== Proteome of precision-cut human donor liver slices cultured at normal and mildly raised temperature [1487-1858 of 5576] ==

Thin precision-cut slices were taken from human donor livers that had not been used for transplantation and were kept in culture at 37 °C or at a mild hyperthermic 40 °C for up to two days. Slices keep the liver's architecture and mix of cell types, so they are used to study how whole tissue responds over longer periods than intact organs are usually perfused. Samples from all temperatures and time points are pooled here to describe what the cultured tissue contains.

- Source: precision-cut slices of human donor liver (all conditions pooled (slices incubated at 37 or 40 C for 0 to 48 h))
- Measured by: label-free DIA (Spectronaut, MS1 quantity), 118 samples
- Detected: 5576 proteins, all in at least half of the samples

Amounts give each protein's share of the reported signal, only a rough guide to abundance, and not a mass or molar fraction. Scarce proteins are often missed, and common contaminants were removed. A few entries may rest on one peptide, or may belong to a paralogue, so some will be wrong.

1487. NADH dehydrogenase [ubiquinone] 1 beta subcomplex subunit 1 (NDUFB1); 77 ppm
1488. 26S proteasome non-ATPase regulatory subunit 5 (PSMD5); 77 ppm
1489. Synaptojanin-2-binding protein (SYNJ2BP); 77 ppm
1490. Probable thioesterase PNKD (PNKD); 77 ppm
1491. Sulfotransferase 1A2 (SULT1A2); 77 ppm, found in 116 of 118
1492. Translocation protein SEC62 (SEC62); 77 ppm
1493. Collagen alpha-1(III) chain (COL3A1); 77 ppm, found in 115 of 118
1494. Hypoxanthine-guanine phosphoribosyltransferase (HPRT1); 77 ppm
1495. Acyl-CoA-binding domain-containing protein 5 (ACBD5); 77 ppm
1496. Prostaglandin E synthase 2 (PTGES2); 77 ppm
1497. Retinol-binding protein 5 (RBP5); 76 ppm
1498. Glutathione hydrolase 5 proenzyme (GGT5); 76 ppm
1499. Neutrophil elastase (ELANE); 76 ppm
1500. Small ribosomal subunit protein eS24 (RPS24); 76 ppm
1501. Ubiquitin-like FUBI-ribosomal protein eS30 fusion protein (FAU); 76 ppm
1502. Ribosomal protein eL42-like (RPL36AL); 76 ppm
1503. Large ribosomal subunit protein P2 (RPLP2); 75 ppm
1504. Neuroplastin (NPTN); 75 ppm
1505. Eukaryotic translation initiation factor 3 subunit D (EIF3D); 75 ppm
1506. NADPH oxidase 2 (CYBB); 75 ppm
1507. Ethanolaminephosphotransferase 1 (SELENOI); 75 ppm
1508. Small ribosomal subunit protein uS12 (RPS23); 75 ppm
1509. Tyrosine-protein kinase Yes (YES1); 75 ppm
1510. High affinity copper uptake protein 1 (SLC31A1); 75 ppm
1511. Protein deacetylase HDAC6 (HDAC6); 75 ppm
1512. Lysosomal acid glucosylceramidase (GBA1); 75 ppm
1513. AP-1 complex subunit mu-1 (AP1M1); 75 ppm
1514. Splicing factor 3B subunit 3 (SF3B3); 75 ppm
1515. Aminoacyl tRNA synthase complex-interacting multifunctional protein 1 (AIMP1); 75 ppm
1516. Mannosyl-oligosaccharide 1,2-alpha-mannosidase IA (MAN1A1); 75 ppm
1517. Small nuclear ribonucleoprotein Sm D2 (SNRPD2); 74 ppm
1518. NADH dehydrogenase [ubiquinone] iron-sulfur protein 6, mitochondrial (NDUFS6); 74 ppm, found in 117 of 118
1519. Uncharacterized protein C10orf67, mitochondrial (C10orf67); 74 ppm
1520. Speriolin-like protein (SPATC1L); 74 ppm, found in 115 of 118
1521. StAR-related lipid transfer protein 3 (STARD3); 74 ppm
1522. Splicing factor U2AF 65 kDa subunit (U2AF2); 74 ppm
1523. Proteasome subunit beta type-6 (PSMB6); 74 ppm
1524. Protein phosphatase 1A (PPM1A); 74 ppm
1525. Histone H3.3 (H3-3A); 74 ppm
1526. Eukaryotic translation initiation factor 2 subunit 2 (EIF2S2); 73 ppm
1527. Dedicator of cytokinesis protein 1 (DOCK1); 73 ppm
1528. Kinectin (KTN1); 73 ppm
1529. Sorting nexin-9 (SNX9); 73 ppm
1530. Short-chain dehydrogenase/reductase 3 (DHRS3); 73 ppm
1531. NACHT, LRR and PYD domains-containing protein 13 (NLRP13); 73 ppm
1532. Ribosyldihydronicotinamide dehydrogenase [quinone] (NQO2); 73 ppm
1533. 2-hydroxyacyl-CoA lyase 1 (HACL1); 73 ppm
1534. Osteopontin (SPP1); 73 ppm
1535. Mitochondrial proton/calcium exchanger protein (LETM1); 73 ppm
1536. Poly [ADP-ribose] polymerase 1 (PARP1); 73 ppm
1537. Ferritin heavy chain (FTH1); 73 ppm, found in 117 of 118
1538. Tryptase beta-2 (TPSB2/TPSAB1); 73 ppm
1539. Transmembrane protein 192 (TMEM192); 73 ppm
1540. Integrin alpha-5 (ITGA5); 73 ppm
1541. ADP-ribose glycohydrolase MACROD1 (MACROD1); 72 ppm
1542. Ubiquinone biosynthesis monooxygenase COQ6, mitochondrial (COQ6); 72 ppm
1543. CDGSH iron-sulfur domain-containing protein 1 (CISD1); 72 ppm
1544. Palmdelphin (PALMD); 72 ppm
1545. Lysosomal Pro-X carboxypeptidase (PRCP); 72 ppm
1546. Matrin-3 (MATR3); 72 ppm
1547. Exosome complex component RRP43 (EXOSC8); 72 ppm, found in 117 of 118
1548. PAT complex subunit CCDC47 (CCDC47); 72 ppm
1549. Serine/threonine-protein phosphatase 2A activator (PTPA); 72 ppm
1550. Guanine nucleotide-binding protein G(i) subunit alpha-3 (GNAI3); 72 ppm
1551. Phosphatidylserine lipase ABHD16A (ABHD16A); 71 ppm
1552. Sorting nexin-5 (SNX5); 71 ppm
1553. Far upstream element-binding protein 3 (FUBP3); 71 ppm
1554. Malignant T-cell-amplified sequence 1 (MCTS1); 71 ppm
1555. Pyridoxal phosphate homeostasis protein (PLPBP); 71 ppm
1556. UDP-N-acetylglucosamine--dolichyl-phosphate N-acetylglucosaminephosphotransferase (DPAGT1); 71 ppm
1557. Heterogeneous nuclear ribonucleoprotein U-like protein 2 (HNRNPUL2); 71 ppm
1558. Aspartyl aminopeptidase (DNPEP); 71 ppm
1559. Arylsulfatase D (ARSD); 71 ppm
1560. Probable ATP-dependent RNA helicase DDX6 (DDX6); 71 ppm
1561. Spondin-1 (SPON1); 71 ppm, found in 117 of 118
1562. Immunoglobulin heavy constant gamma 1 (IGHG1); 71 ppm
1563. 2-Hydroxyacid oxidase 2 (HAO2); 71 ppm
1564. Alpha-1-acid glycoprotein 2 (ORM2); 71 ppm
1565. Mannose-1-phosphate guanylyltransferase regulatory subunit alpha (GMPPA); 71 ppm
1566. Gamma-glutamylcyclotransferase (GGCT); 70 ppm
1567. Immunoglobulin heavy constant mu (IGHM); 70 ppm, found in 115 of 118
1568. Ketimine reductase mu-crystallin (CRYM); 70 ppm
1569. 5-formyltetrahydrofolate cyclo-ligase (MTHFS); 70 ppm
1570. Thromboxane-A synthase (TBXAS1); 70 ppm
1571. Bifunctional UDP-N-acetylglucosamine 2-epimerase/N-acetylmannosamine kinase (GNE); 70 ppm
1572. Squalene synthase (FDFT1); 70 ppm
1573. RNA-binding motif protein, X chromosome (RBMX); 69 ppm
1574. Dynein axonemal heavy chain 3 (DNAH3); 69 ppm, found in 114 of 118
1575. CAAX prenyl protease 1 homolog (ZMPSTE24); 69 ppm
1576. Protein CREG1 (CREG1); 69 ppm
1577. Ran-specific GTPase-activating protein (RANBP1); 69 ppm
1578. Signal recognition particle subunit SRP68 (SRP68); 69 ppm
1579. High affinity immunoglobulin gamma Fc receptor I (FCGR1A); 69 ppm
1580. Cytochrome P450 2C19 (CYP2C19); 69 ppm, found in 117 of 118
1581. Tropomyosin beta chain (TPM2); 69 ppm
1582. Fibrillin-1 (FBN1); 69 ppm
1583. Transmembrane emp24 domain-containing protein 1 (TMED1); 69 ppm
1584. Eukaryotic translation initiation factor 3 subunit K (EIF3K); 69 ppm
1585. Uncharacterized protein C2orf72 (C2orf72); 69 ppm
1586. Diacylglycerol O-acyltransferase 1 (DGAT1); 69 ppm
1587. Nectin-2 (NECTIN2); 69 ppm
1588. Destrin (DSTN); 68 ppm
1589. High mobility group protein B1 (HMGB1); 68 ppm
1590. Mitochondrial import receptor subunit TOM40 homolog (TOMM40); 68 ppm
1591. Apolipoprotein A-I (APOA1); 68 ppm
1592. Alkyldihydroxyacetonephosphate synthase, peroxisomal (AGPS); 68 ppm
1593. Dolichyl-phosphate beta-glucosyltransferase (ALG5); 68 ppm
1594. Protein phosphatase 1 regulatory subunit 7 (PPP1R7); 68 ppm
1595. Eukaryotic translation initiation factor 4E (EIF4E); 68 ppm
1596. EH domain-containing protein 2 (EHD2); 68 ppm
1597. RNA-binding protein RO60 (RO60); 68 ppm
1598. E3 ubiquitin-protein ligase MARCHF5 (MARCHF5); 68 ppm
1599. Transmembrane protein 11, mitochondrial (TMEM11); 68 ppm
1600. Endonuclease G, mitochondrial (ENDOG); 68 ppm
1601. Methylmalonic aciduria type A protein, mitochondrial (MMAA); 68 ppm
1602. Guanine nucleotide-exchange factor SEC12 (PREB); 68 ppm
1603. Dual specificity mitogen-activated protein kinase kinase 2 (MAP2K2); 68 ppm
1604. Protein CC2D2B (CC2D2B); 68 ppm
1605. Collagen alpha-6(VI) chain (COL6A6); 67 ppm
1606. Xylulose kinase (XYLB); 67 ppm
1607. Transmembrane glycoprotein NMB (GPNMB); 67 ppm
1608. Bifunctional heparan sulfate N-deacetylase/N-sulfotransferase 1 (NDST1); 67 ppm
1609. GDP-L-fucose synthase (GFUS); 67 ppm
1610. Myosin-10 (MYH10); 67 ppm
1611. RNA-binding protein 8A (RBM8A); 67 ppm
1612. Translation initiation factor eIF2B subunit delta (EIF2B4); 67 ppm
1613. Far upstream element-binding protein 2 (KHSRP); 67 ppm
1614. Constitutive coactivator of PPAR-gamma-like protein 1 (FAM120A); 67 ppm
1615. C-type lectin domain family 4 member G (CLEC4G); 67 ppm
1616. Serine/threonine-protein phosphatase PP1-alpha catalytic subunit (PPP1CA); 67 ppm
1617. 5'-3' exonuclease PLD3 (PLD3); 67 ppm
1618. Stalled ribosome sensor GCN1 (GCN1); 67 ppm
1619. Mitochondrial import inner membrane translocase subunit TIM16 (PAM16); 66 ppm
1620. Regulator of microtubule dynamics protein 1 (RMDN1); 66 ppm
1621. Dynamin-2 (DNM2); 66 ppm
1622. Splicing regulatory glutamine/lysine-rich protein 1 (SREK1); 66 ppm, found in 115 of 118
1623. Charged multivesicular body protein 2a (CHMP2A); 66 ppm
1624. Brefeldin A-inhibited guanine nucleotide-exchange protein 2 (ARFGEF2); 66 ppm
1625. ATP-binding cassette sub-family C member 2 (ABCC2); 66 ppm
1626. Glutathione peroxidase 2 (GPX2); 66 ppm
1627. Myeloperoxidase (MPO); 66 ppm
1628. ADP-dependent glucokinase (ADPGK); 66 ppm
1629. Lysosomal acid lipase/cholesteryl ester hydrolase (LIPA); 66 ppm
1630. Rho-related GTP-binding protein RhoG (RHOG); 66 ppm
1631. Basal cell adhesion molecule (BCAM); 66 ppm
1632. Protein FAM98A (FAM98A); 66 ppm
1633. Trifunctional purine biosynthetic protein adenosine-3 (GART); 66 ppm
1634. GPI-anchor transamidase component PIGU (PIGU); 65 ppm
1635. Fatty acid-binding protein 5 (FABP5); 65 ppm
1636. Vesicle-associated membrane protein 3 (VAMP3); 65 ppm
1637. Heterogeneous nuclear ribonucleoprotein H3 (HNRNPH3); 65 ppm
1638. Protein flightless-1 homolog (FLII); 65 ppm
1639. DAZ-associated protein 1 (DAZAP1); 65 ppm
1640. ADP-ribosylation factor-like protein 1 (ARL1); 65 ppm
1641. Complement factor I (CFI); 65 ppm
1642. Collagen alpha-2(IV) chain (COL4A2); 65 ppm
1643. Lysosomal protective protein (CTSA); 65 ppm
1644. VIP36-like protein (LMAN2L); 65 ppm
1645. Protein kinase C and casein kinase substrate in neurons protein 3 (PACSIN3); 65 ppm
1646. Electron transfer flavoprotein regulatory factor 1 (ETFRF1); 65 ppm
1647. FUN14 domain-containing protein 2 (FUNDC2); 65 ppm
1648. Synaptophysin-like protein 1 (SYPL1); 65 ppm
1649. Phosphatidate cytidylyltransferase 2 (CDS2); 65 ppm
1650. Protein S100-A11 (S100A11); 65 ppm
1651. Aldehyde dehydrogenase family 16 member A1 (ALDH16A1); 65 ppm
1652. Cytochrome c oxidase assembly protein COX20, mitochondrial (COX20); 65 ppm
1653. Pterin-4-alpha-carbinolamine dehydratase (PCBD1); 64 ppm
1654. Fibrinogen-like protein 1 (FGL1); 64 ppm
1655. Proton-coupled zinc antiporter SLC30A1 (SLC30A1); 64 ppm
1656. Equilibrative nucleobase transporter 1 (SLC43A3); 64 ppm
1657. ORM1-like protein 2 (ORMDL2); 64 ppm
1658. Dolichol-phosphate mannosyltransferase subunit 3 (DPM3); 64 ppm
1659. Mitochondrial import inner membrane translocase subunit TIM44 (TIMM44); 64 ppm
1660. Microtubule-associated tumor suppressor 1 (MTUS1); 64 ppm
1661. Vasodilator-stimulated phosphoprotein (VASP); 64 ppm
1662. Cx9C motif-containing protein 4 (CMC4); 64 ppm
1663. Ras-related protein Ral-A (RALA); 64 ppm
1664. Cholinesterase (BCHE); 64 ppm
1665. Eukaryotic translation initiation factor 3 subunit J (EIF3J); 64 ppm
1666. Vesicle-associated membrane protein-associated protein B/C (VAPB); 64 ppm
1667. Ras-related protein Rab-35 (RAB35); 64 ppm
1668. NADH-ubiquinone oxidoreductase chain 5 (MT-ND5); 64 ppm
1669. Phosphatidylcholine transfer protein (PCTP); 63 ppm
1670. Calmin (CLMN); 63 ppm
1671. Transport and Golgi organization protein 1 homolog (MIA3); 63 ppm
1672. Basement membrane-specific heparan sulfate proteoglycan core protein (HSPG2); 63 ppm
1673. Fructosamine-3-kinase (FN3K); 63 ppm
1674. DnaJ homolog subfamily C member 25 (DNAJC25); 63 ppm
1675. Zinc transporter 7 (SLC30A7); 63 ppm
1676. 116 kDa U5 small nuclear ribonucleoprotein component (EFTUD2); 63 ppm
1677. COP9 signalosome complex subunit 5 (COPS5); 63 ppm
1678. NADH dehydrogenase [ubiquinone] iron-sulfur protein 8, mitochondrial (NDUFS8); 63 ppm
1679. UDP-glucuronosyltransferase 1A8 (UGT1A8); 63 ppm, found in 116 of 118
1680. Syntaxin-8 (STX8); 63 ppm
1681. Alpha-tocopherol transfer protein (TTPA); 62 ppm
1682. Glycerol-3-phosphate acyltransferase 1, mitochondrial (GPAM); 62 ppm
1683. CD151 antigen (CD151); 62 ppm
1684. CD82 antigen (CD82); 62 ppm
1685. KH domain-containing, RNA-binding, signal transduction-associated protein 1 (KHDRBS1); 62 ppm
1686. ELAV-like protein 1 (ELAVL1); 62 ppm
1687. Ragulator complex protein LAMTOR3 (LAMTOR3); 62 ppm
1688. Serine-threonine kinase receptor-associated protein (STRAP); 62 ppm
1689. Kininogen-1 (KNG1); 62 ppm
1690. Eukaryotic translation initiation factor 3 subunit H (EIF3H); 62 ppm
1691. Endonuclease domain-containing 1 protein (ENDOD1); 62 ppm
1692. Equilibrative nucleoside transporter 1 (SLC29A1); 62 ppm
1693. HLA class II histocompatibility antigen, DRB1 beta chain (HLA-DRB1); 62 ppm
1694. Fibronectin type-III domain-containing protein 3A (FNDC3A); 62 ppm
1695. Protein NDRG1 (NDRG1); 62 ppm
1696. Calcium-transporting ATPase type 2C member 2 (ATP2C2); 62 ppm
1697. CAP-Gly domain-containing linker protein 1 (CLIP1); 62 ppm
1698. U6 snRNA-associated Sm-like protein LSm6 (LSM6); 62 ppm
1699. Thioredoxin reductase 1, cytoplasmic (TXNRD1); 62 ppm
1700. Spermine synthase (SMS); 62 ppm
1701. Endoplasmic reticulum aminopeptidase 2 (ERAP2); 62 ppm
1702. Catechol O-methyltransferase domain-containing protein 1 (COMTD1); 61 ppm
1703. Vacuolar protein sorting-associated protein 29 (VPS29); 61 ppm
1704. UBX domain-containing protein 4 (UBXN4); 61 ppm
1705. ATP synthase mitochondrial F1 complex assembly factor 2 (ATPAF2); 61 ppm
1706. Ectonucleoside triphosphate diphosphohydrolase 8 (ENTPD8); 61 ppm
1707. ER membrane protein complex subunit 2 (EMC2); 61 ppm
1708. Actin-related protein 2/3 complex subunit 5-like protein (ARPC5L); 61 ppm
1709. Histone H1.5 (H1-5); 61 ppm
1710. LETM1 domain-containing protein 1 (LETMD1); 61 ppm
1711. Thioredoxin domain-containing protein 17 (TXNDC17); 61 ppm
1712. von Willebrand factor A domain-containing protein 8 (VWA8); 61 ppm
1713. Interferon-induced transmembrane protein 3 (IFITM3); 61 ppm
1714. Ephrin type-B receptor 2 (EPHB2/EPHA7); 61 ppm
1715. Cathepsin G (CTSG); 61 ppm
1716. Zinc finger FYVE domain-containing protein 9 (ZFYVE9); 61 ppm
1717. RNA-binding protein 39 (RBM39); 61 ppm
1718. Tetraspanin-9 (TSPAN9); 61 ppm
1719. Ornithine aminotransferase, mitochondrial (OAT); 61 ppm
1720. Eukaryotic translation initiation factor 4 gamma 3 (EIF4G3); 61 ppm
1721. Ras-related protein Rab-5B (RAB5B); 61 ppm
1722. Myeloid-associated differentiation marker (MYADM); 61 ppm
1723. Kynurenine formamidase (AFMID); 61 ppm
1724. Dolichyl-diphosphooligosaccharide--protein glycosyltransferase subunit KCP2 (KRTCAP2); 61 ppm
1725. Acidic leucine-rich nuclear phosphoprotein 32 family member A (ANP32A); 60 ppm
1726. Toll-interacting protein (TOLLIP); 60 ppm
1727. Glia maturation factor beta (GMFB); 60 ppm
1728. Mitochondrial glutamate carrier 1 (SLC25A22); 60 ppm
1729. Transmembrane protein 70, mitochondrial (TMEM70); 60 ppm
1730. Diphosphomevalonate decarboxylase (MVD); 60 ppm
1731. Nesprin-3 (SYNE3); 60 ppm
1732. Gephyrin (GPHN); 60 ppm
1733. Myeloblastin (PRTN3); 60 ppm
1734. Translationally-controlled tumor protein (TPT1); 60 ppm
1735. Ubiquitin thioesterase OTUB1 (OTUB1); 60 ppm
1736. Transmembrane 9 superfamily member 2 (TM9SF2); 60 ppm
1737. Ribosome production factor 2 homolog (RPF2); 60 ppm
1738. Twinfilin-2 (TWF2); 60 ppm
1739. Cell cycle and apoptosis regulator protein 2 (CCAR2); 60 ppm
1740. Eukaryotic peptide chain release factor subunit 1 (ETF1); 59 ppm
1741. Transgelin (TAGLN); 59 ppm
1742. tRNA-specific adenosine deaminase 2 (ADAT2); 59 ppm, found in 102 of 118
1743. Platelet glycoprotein 4 (CD36); 59 ppm
1744. Presequence protease, mitochondrial (PITRM1); 59 ppm
1745. DNA-directed RNA polymerase, mitochondrial (POLRMT); 59 ppm, found in 113 of 118
1746. Secretory carrier-associated membrane protein 2 (SCAMP2); 59 ppm
1747. Gamma-enolase (ENO2); 59 ppm, found in 114 of 118
1748. Ribosome maturation protein SBDS (SBDS); 59 ppm
1749. Cytochrome b-c1 complex subunit 6, mitochondrial (UQCRH); 59 ppm
1750. Transmembrane protein 106B (TMEM106B); 59 ppm, found in 117 of 118
1751. MICOS complex subunit MIC13 (MICOS13); 59 ppm
1752. Elongin-B (ELOB); 59 ppm
1753. NADH dehydrogenase [ubiquinone] flavoprotein 2, mitochondrial (NDUFV2); 59 ppm
1754. Complement factor H-related protein 1 (CFHR1); 58 ppm
1755. NAD-dependent malic enzyme, mitochondrial (ME2); 58 ppm
1756. Fatty acid CoA ligase Acsl3 (ACSL3); 58 ppm
1757. LIM and senescent cell antigen-like-containing domain protein 2 (LIMS2); 58 ppm
1758. Uridine 5'-monophosphate synthase (UMPS); 58 ppm
1759. Mitochondrial import receptor subunit TOM20 homolog (TOMM20); 58 ppm
1760. NAD-dependent protein deacylase sirtuin-5, mitochondrial (SIRT5); 58 ppm
1761. Protein eva-1 homolog A (EVA1A); 58 ppm
1762. RNA-binding protein 47 (RBM47); 58 ppm
1763. Damage-control phosphatase ARMT1 (ARMT1); 58 ppm
1764. Choline transporter-like protein 1 (SLC44A1); 58 ppm
1765. Carbonic anhydrase 5A, mitochondrial (CA5A); 58 ppm
1766. Phosphorylase b kinase regulatory subunit beta (PHKB); 58 ppm
1767. ER membrane protein complex subunit 1 (EMC1); 57 ppm
1768. Phosphoribosyl pyrophosphate synthase-associated protein 1 (PRPSAP1); 57 ppm
1769. Tight junction protein 2 (TJP2); 57 ppm
1770. Beta-2-syntrophin (SNTB2); 57 ppm
1771. 3-oxoacyl-[acyl-carrier-protein] synthase, mitochondrial (OXSM); 57 ppm
1772. Required for meiotic nuclear division protein 1 homolog (RMND1); 57 ppm
1773. Complement C1q subcomponent subunit A (C1QA); 57 ppm, found in 115 of 118
1774. Collagen alpha-1(IV) chain (COL4A1); 57 ppm
1775. Parathymosin (PTMS); 57 ppm
1776. Group XIIB secretory phospholipase A2-like protein (PLA2G12B); 57 ppm
1777. Tuberin (TSC2); 57 ppm
1778. Cation-independent mannose-6-phosphate receptor (IGF2R); 57 ppm
1779. Myosin light chain kinase, smooth muscle (MYLK); 57 ppm
1780. Vesicle-associated membrane protein 8 (VAMP8); 57 ppm
1781. Antithrombin-III (SERPINC1); 57 ppm
1782. Importin-5 (IPO5); 57 ppm
1783. Syntaxin-12 (STX12); 57 ppm
1784. Rap guanine nucleotide exchange factor 4 (RAPGEF4); 57 ppm, found in 117 of 118
1785. Retinol-binding protein 1 (RBP1); 57 ppm
1786. Tubulin-specific chaperone A (TBCA); 57 ppm
1787. Proteasome inhibitor PI31 subunit (PSMF1); 57 ppm
1788. Dynactin subunit 3 (DCTN3); 57 ppm, found in 116 of 118
1789. Phosphorylase b kinase gamma catalytic chain, liver/testis isoform (PHKG2); 56 ppm
1790. S-adenosylhomocysteine hydrolase-like protein 1 (AHCYL1); 56 ppm
1791. Acetyl-coenzyme A transporter 1 (SLC33A1); 56 ppm
1792. Charged multivesicular body protein 4b (CHMP4B); 56 ppm
1793. UDP-N-acetylglucosamine transporter (SLC35A3); 56 ppm
1794. GDP-mannose 4,6 dehydratase (GMDS); 56 ppm
1795. Mitochondrial Rho GTPase 2 (RHOT2); 56 ppm
1796. Host cell factor 1 (HCFC1); 56 ppm
1797. Proteasome subunit beta type-9 (PSMB9); 56 ppm
1798. Serum amyloid A-2 protein (SAA2); 56 ppm, found in 112 of 118
1799. Lysozyme C (LYZ); 56 ppm
1800. Adapter molecule crk (CRK); 56 ppm
1801. Cold shock domain-containing protein E1 (CSDE1); 56 ppm
1802. Hydroxyproline dehydrogenase (PRODH2); 56 ppm
1803. Complement C5 (C5); 56 ppm
1804. Little elongation complex subunit 1 (ICE1); 56 ppm, found in 113 of 118
1805. Protein cornichon homolog 4 (CNIH4); 56 ppm
1806. Inactive C-alpha-formylglycine-generating enzyme 2 (SUMF2); 56 ppm
1807. Ras-related protein R-Ras2 (RRAS2); 56 ppm
1808. Sideroflexin-2 (SFXN2); 56 ppm
1809. Bcl-2-like protein 13 (BCL2L13); 56 ppm
1810. Importin subunit alpha-3 (KPNA4); 56 ppm
1811. Monocarboxylate transporter 1 (SLC16A1); 56 ppm
1812. Phospholipid hydroperoxide glutathione peroxidase GPX4 (GPX4); 56 ppm
1813. Importin subunit alpha-4 (KPNA3); 55 ppm
1814. CDP-diacylglycerol--inositol 3-phosphatidyltransferase (CDIPT); 55 ppm
1815. Acylglycerol kinase, mitochondrial (AGK); 55 ppm
1816. Transmembrane protein 50A (TMEM50A); 55 ppm
1817. Large ribosomal subunit protein uL29 (RPL35); 55 ppm
1818. Atypical kinase COQ8A, mitochondrial (COQ8A); 55 ppm
1819. Lysosomal cobalamin transport escort protein LMBD1 (LMBRD1); 55 ppm
1820. Nucleoside diphosphate kinase 3 (NME3); 55 ppm
1821. Regulator of nonsense transcripts 1 (UPF1); 55 ppm
1822. COP9 signalosome complex subunit 3 (COPS3); 55 ppm
1823. Calcium-binding protein 39 (CAB39); 55 ppm
1824. Phosphoinositide 3-kinase adapter protein 1 (PIK3AP1); 55 ppm
1825. Developmentally-regulated GTP-binding protein 1 (DRG1); 54 ppm
1826. Histone deacetylase 2 (HDAC2); 54 ppm
1827. Mitofusin-2 (MFN2); 54 ppm
1828. Inter-alpha-trypsin inhibitor heavy chain H1 (ITIH1); 54 ppm
1829. Deoxyribonuclease-2-alpha (DNASE2); 54 ppm
1830. Transferrin receptor protein 1 (TFRC); 54 ppm
1831. Probable serine carboxypeptidase CPVL (CPVL); 54 ppm
1832. FAS-associated factor 2 (FAF2); 54 ppm
1833. Dihydroorotate dehydrogenase (quinone), mitochondrial (DHODH); 54 ppm
1834. Isocitrate dehydrogenase [NAD] subunit gamma, mitochondrial (IDH3G); 54 ppm
1835. Polymerase delta-interacting protein 2 (POLDIP2); 54 ppm
1836. CCAAT/enhancer-binding protein zeta (CEBPZ); 54 ppm
1837. SH3 domain-binding glutamic acid-rich-like protein 2 (SH3BGRL2); 54 ppm
1838. Transmembrane protein 126A (TMEM126A); 54 ppm
1839. Sequestosome-1 (SQSTM1); 54 ppm
1840. Latexin (LXN); 54 ppm
1841. ATP-binding cassette sub-family E member 1 (ABCE1); 54 ppm
1842. Calcium/calmodulin-dependent protein kinase type II subunit beta (CAMK2B); 53 ppm
1843. Exportin-1 (XPO1); 53 ppm
1844. Protein odr-4 homolog (ODR4); 53 ppm
1845. FAST kinase domain-containing protein 4 (TBRG4); 53 ppm
1846. Complement C1s subcomponent (C1S); 53 ppm
1847. Monoacylglycerol lipase ABHD6 (ABHD6); 53 ppm
1848. Caprin-1 (CAPRIN1); 53 ppm
1849. Poly(U)-binding-splicing factor PUF60 (PUF60); 53 ppm
1850. Dual specificity mitogen-activated protein kinase kinase 1 (MAP2K1); 53 ppm
1851. Putative small nuclear ribonucleoprotein G-like protein 15 (SNRPGP15/SNRPG); 53 ppm, found in 115 of 118
1852. ATP-dependent RNA helicase DHX15 (DHX15); 53 ppm
1853. CB1 cannabinoid receptor-interacting protein 1 (CNRIP1); 53 ppm, found in 111 of 118
1854. Zinc finger FYVE domain-containing protein 26 (ZFYVE26); 53 ppm
1855. Serine--tRNA ligase, mitochondrial (SARS2); 53 ppm
1856. Glycogenin-1 (GYG1); 53 ppm
1857. RNA-binding protein FUS (FUS); 53 ppm
1858. CD302 antigen (CD302); 52 ppm